## At2g19385 (At2g19385), Arabidopsis thaliana

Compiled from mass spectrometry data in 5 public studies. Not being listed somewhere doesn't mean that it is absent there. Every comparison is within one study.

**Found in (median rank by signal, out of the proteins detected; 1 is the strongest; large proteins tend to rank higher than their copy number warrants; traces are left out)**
embryo	no. 860 of 1900 (1 study)
mature pollen	no. 2000 of 3700 (1 study)
whole plant	no. 3700 of 7500 (2 studies, 2300 to 5000)

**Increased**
leaves of mature rosette of Arabidopsis thaliana; ciaf1-1 mutant vs wild type Col-0: 1.3-fold (n=2)